# BMP 18:1_18:1

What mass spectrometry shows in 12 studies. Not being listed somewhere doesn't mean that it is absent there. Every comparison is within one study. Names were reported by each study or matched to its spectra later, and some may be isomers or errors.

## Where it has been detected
- HEK293 cells (Homo sapiens); 2 studies
- iPSC-derived microglia (Homo sapiens); 2 studies
- blood plasma (Homo sapiens); 1 study
- cerebrospinal fluid (Homo sapiens); 1 study
- HAP1 cells (Homo sapiens); 1 study
- HT-1080 cells (Homo sapiens); 1 study
- C2C12 cells (Mus musculus); 1 study
- feces (Mus musculus); 1 study
- liver (Mus musculus); 1 study
- CD8+ T cells (Mus musculus); 1 study
- brain (Mus musculus); 1 study
- microglia (Mus musculus); 1 study
- cortex (Mus musculus); 1 study
- optic chiasm (Xenopus laevis); 1 study

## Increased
- human HAP1 cells; DOPC vs PBS (20 h), wild type: 2.6x (n=3)
- liver of adult male mice; chronic 10% CCl4 vs olive oil control: 2.9x (n=6)

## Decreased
- human HAP1 cells; rimeporide vs PBS (20 h), ATP13A2 knockout: 1.9x (n=3)
- human iPSC-derived microglia-like cells (iMG); GBA1 knockout vs wild type: 5.5x (n=3)
- human iPSC-derived microglia-like cells (iMG); GBA1 E326K variant vs wild type: 2.1x (n=3)